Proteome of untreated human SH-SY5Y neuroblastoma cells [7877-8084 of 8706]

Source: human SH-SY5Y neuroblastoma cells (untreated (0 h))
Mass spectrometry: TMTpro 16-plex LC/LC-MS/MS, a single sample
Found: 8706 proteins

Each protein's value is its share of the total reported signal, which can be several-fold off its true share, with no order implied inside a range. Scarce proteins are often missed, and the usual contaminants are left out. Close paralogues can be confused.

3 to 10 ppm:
Annexin (A0A4D5RA86); Alpha/beta hydrolase domain-containing protein 17B (ABHD17B); Acyl-coenzyme A thioesterase 8 (ACOT8); Long-chain-fatty-acid--CoA ligase 5 (ACSL5); Acetyl-coenzyme A synthetase 2-like, mitochondrial (ACSS1); Adiponectin receptor protein 1 (ADIPOR1); Adenylate kinase 9 (AK9); tRNA (carboxymethyluridine(34)-5-O)-methyltransferase ALKBH8 (ALKBH8); Angiomotin (AMOT); Ankyrin repeat domain-containing protein 13B (ANKRD13B); Ankyrin repeat domain-containing protein 27 (ANKRD27); Aminopeptidase N (ANPEP); Annexin A1 (ANXA1); Gamma-secretase subunit APH-1A (APH1A); Activity-regulated cytoskeleton-associated protein (ARC); Rho GTPase-activating protein 6 (ARHGAP6); ADP-ribosylation factor-like protein 5A (ARL5A); Sarcoplasmic/endoplasmic reticulum calcium ATPase regulator ARLN (ARLN); Aryl hydrocarbon receptor nuclear translocator 2 (ARNT2); Ankyrin repeat and SOCS box protein 8 (ASB8); Attractin-like protein 1 (ATRNL1); cDNA FLJ56707, highly similar to Serine/threonine-protein kinase VRK3 (B4E0U5); BCL11 transcription factor A (BCL11A); B-cell lymphoma/leukemia 11B (BCL11B); Protein bicaudal C homolog 1 (BICC1); BRD4-interacting chromatin-remodeling complex-associated protein-like (BICRAL).
BCL2/adenovirus E1B 19 kDa protein-interacting protein 2 (BNIP2); BLOC-1-related complex subunit 7 (BORCS7); C16orf72_9186075_140aa; Nuclear nucleic acid-binding protein C1D (C1D); Uncharacterized protein C6orf47 (C6orf47); UPF0598 protein C8orf82 (C8orf82); CD9 antigen (CD9); Cell division cycle-associated protein 3 (CDCA3); Centromere protein P (CENPP); Centromere protein S (CENPS); E3 ubiquitin-protein ligase CHFR (CHFR); Probable cytosolic iron-sulfur protein assembly protein CIAO1 (CIAO1); H(+)/Cl(-) exchange transporter 6 (CLCN6); Dual specificity protein kinase CLK1 (CLK1); Clavesin-1 (CLVS1); Contactin-2 (CNTN2); Protein cramped-like (CRAMP1); DCN1-like protein 3 (DCUN1D3); Derlin-2 (DERL2); Divergent protein kinase domain 1A (DIPK1A); Receptor-binding cancer antigen expressed on SiSo cells (EBAG9); ETS-related transcription factor Elf-2 (ELF2); EMC6_3572398_124aa; EMILIN-3 (EMILIN3); Enkurin domain-containing protein 1 (ENKD1); N-acetyltransferase ESCO2 (ESCO2).
Histone-lysine N-methyltransferase EZH1 (EZH1); Protein FAM200C (FAM200C); F-box/WD repeat-containing protein 4 (FBXW4); Folliculin (FLCN); Forkhead box protein N2 (FOXN2); FERM domain-containing protein 4B (FRMD4B); Protein furry homolog (FRY); Galactose-3-O-sulfotransferase 3 (GAL3ST3); Growth arrest-specific protein 6 (GAS6); Transcription factor GATA-4 (GATA4); Zinc finger protein GLI2 (GLI2); EKC/KEOPS complex subunit GON7 (GON7); Golgi reassembly-stacking protein 1 (GORASP1); G patch domain-containing protein 2 (GPATCH2); Vasculin (GPBP1); Glycerophosphocholine phosphodiesterase GPCPD1 (GPCPD1); Glutamate receptor-interacting protein 2 (GRIP2); Guanylate cyclase soluble subunit alpha-1 (GUCY1A1); Hydroxyacylglutathione hydrolase-like protein (HAGHL); Hexosaminidase D (HEXD); DNA-binding protein inhibitor ID-1 (ID1); Intraflagellar transport protein 43 homolog (IFT43); KICSTOR complex protein ITFG2 (ITFG2); Integrin alpha-7 (ITGA7); Centromere protein R (ITGB3BP); Katanin-interacting protein (KATNIP).
Kelch repeat and BTB domain-containing protein 4 (KBTBD4); Kelch repeat and BTB domain-containing protein 8 (KBTBD8); Potassium channel subfamily K member 10 (KCNK10); Protein moonraker (KIAA0753); Krueppel-like factor 16 (KLF16); KICSTOR complex protein kaptin (KPTN); Trans-3-hydroxy-L-proline dehydratase (L3HYPDH); Plastin-2 (LCP1); Phospholysine phosphohistidine inorganic pyrophosphate phosphatase (LHPP); Leucine-rich repeat-containing protein 4C (LRRC4C); Leucine-rich repeat-containing protein 75A (LRRC75A); Volume-regulated anion channel subunit LRRC8D (LRRC8D); LysM and putative peptidoglycan-binding domain-containing protein 1 (LYSMD1); Alpha-mannosidase 2C1 (MAN2C1); Myc-associated zinc finger protein (MAZ); Multiple epidermal growth factor-like domains protein 6 (MEGF6); Protein N-lysine methyltransferase METTL21A (METTL21A); Lactadherin (MFGE8); E3 ubiquitin-protein ligase MGRN1 (MGRN1); Uroporphyrinogen-III synthase (Mgu); Probable ubiquitin carboxyl-terminal hydrolase MINDY-4 (MINDY4); Matrix metalloproteinase-15 (MMP15); Protein MMS22-like (MMS22L); Vacuolar fusion protein MON1 homolog A (MON1A); Maestro heat-like repeat-containing protein family member 1 (MROH1); Small ribosomal subunit protein bS21m (MRPS21).
Mitochondrial fission regulator 1 (MTFR1); Nicotinate phosphoribosyltransferase (NAPRT); NADH-ubiquinone oxidoreductase chain 1 (ND1); Protein kinase C-binding protein NELL2 (NELL2); NFAT5_69600141_102aa; Nuclear factor of activated T-cells, cytoplasmic 4 (NFATC4); Non-homologous end-joining factor 1 (NHEJ1); Neurogenic locus notch homolog protein 1 (NOTCH1); NAD(P)H dehydrogenase [quinone] 1 (NQO1); Outer dynein arm-docking complex subunit 4 (ODAD4); Noelin-3 (OLFM3); Partitioning defective 6 homolog beta (PARD6B); Protocadherin alpha-5 (PCDHA5); Protocadherin beta-16 (PCDHB16); Protocadherin gamma-B2 (PCDHGB2); Polycomb group RING finger protein 3 (PCGF3); Phosphorylase b kinase gamma catalytic chain, liver/testis isoform (PHKG2); Pleckstrin homology domain-containing family M member 3 (PLEKHM3); Serine/threonine-protein phosphatase 2A regulatory subunit B'' subunit alpha (PPP2R3A); 5'-AMP-activated protein kinase subunit beta-2 (PRKAB2); Protein prune homolog 2 (PRUNE2); Tyrosine-protein phosphatase non-receptor type 4 (PTPN4); Receptor-type tyrosine-protein phosphatase gamma (PTPRG); Securin (PTTG1); FHL2 isoform 5 (Q2XQU9); Chromatin remodeling factor CHROM2 (Q5JB41).
Ras association domain-containing protein 3 (RASSF3); Ribosomal biogenesis factor (RBIS); Receptor expression-enhancing protein 1 (REEP1); Rhophilin-2 (RHPN2); Guanine nucleotide exchange factor subunit RIC1 (RIC1); RING finger protein 112 (RNF112); E3 ubiquitin-protein ligase RNF126 (RNF126); E3 ubiquitin-protein ligase RNF130 (RNF130); E3 ubiquitin-protein ligase RNF14 (RNF14); E3 ubiquitin-protein ligase RNF34 (RNF34); Inactive tyrosine-protein kinase transmembrane receptor ROR1 (ROR1); Ribonuclease P protein subunit p25-like protein (RPP25L); Ribosomal protein S6 kinase delta-1 (RPS6KC1); Retrotransposon Gag-like protein 6 (RTL6); Scavenger receptor class F member 2 (SCARF2); Sodium channel protein type 4 subunit alpha (SCN4A); Transcriptional repressor scratch 2 (SCRT2); Selenocysteine insertion sequence-binding protein 2-like (SECISBP2L); Protein adenylyltransferase SelO, mitochondrial (SELENOO); Shugoshin 1 (SGO1); Sphingosine-1-phosphate phosphatase 2 (SGPP2); Protein SHQ1 homolog (SHQ1); E3 ubiquitin-protein ligase SIAH1 (SIAH1); Sodium/calcium exchanger 1 (SLC8A1); Sodium/calcium exchanger 3 (SLC8A3); snRNA-activating protein complex subunit 2 (SNAPC2).
SNARE-associated protein Snapin (SNAPIN); Transcription factor SOX-6 (SOX6); SPARC (SPARC); Spindle and centriole-associated protein 1 (SPICE1); Calcium-responsive transactivator (SS18L1); Signal transducer and activator of transcription 2 (STAT2); Signal transducer and activator of transcription 6 (STAT6); Serine/threonine-protein kinase 32C (STK32C); Transcriptional adapter 2-beta (TADA2B); TBC1 domain family member 22A (TBC1D22A); TBC1 domain family member 31 (TBC1D31); Trichoplein keratin filament-binding protein (TCHP); Tudor domain-containing protein 7 (TDRD7); Transcription factor Dp-2 (TFDP2); Transcription factor E3 (TFE3); Transforming growth factor beta-1-induced transcript 1 protein (TGFB1I1); Homeobox protein TGIF2 (TGIF2); Transmembrane protein 59 (TMEM59); Tumor necrosis factor alpha-induced protein 8 (TNFAIP8); Tumor necrosis factor receptor superfamily member 21 (TNFRSF21); Tumor necrosis factor receptor type 1-associated DEATH domain protein (TRADD); TNF receptor-associated factor 4 (TRAF4); E3 ubiquitin-protein ligase TRIM39 (TRIM39); t-SNARE domain-containing protein 1 (TSNARE1); Tetraspanin-7 (TSPAN7); Thiosulfate sulfurtransferase (TST).
Tumor suppressor candidate 2 (TUSC2); Ubiquitin-conjugating enzyme E2 A (UBE2A); Ubiquitin-conjugating enzyme E2 J2 (UBE2J2); Putative E3 ubiquitin-protein ligase UNKL (UNKL); Ubiquitin carboxyl-terminal hydrolase 31 (USP31); Ubiquitin carboxyl-terminal hydrolase 54 (USP54); UDP-glucuronic acid decarboxylase 1 (UXS1); WD repeat-containing protein 62 (WDR62); Protein wntless homolog (WLS); Zinc finger and BTB domain-containing protein 5 (ZBTB5); Zinc finger and BTB domain-containing protein 9 (ZBTB9); Zinc finger CCCH domain-containing protein 3 (ZC3H3); Zinc finger CCHC-type and RNA-binding motif-containing protein 1 (ZCRB1); Palmitoyltransferase ZDHHC20 (ZDHHC20); Zinc finger protein 3 homolog (ZFP3); Zinc finger protein with KRAB and SCAN domains 4 (ZKSCAN4); Zinc finger protein 253 (ZNF253); Zinc finger protein 260 (ZNF260); Zinc finger protein 33B (ZNF33B); Zinc finger protein 385D (ZNF385D); Zinc finger protein 432 (ZNF432); Zinc finger protein 496 (ZNF496); Zinc finger protein 611 (ZNF611); Zinc finger protein 627 (ZNF627); Zinc finger protein 749 (ZNF749); Zinc finger protein 808 (ZNF808).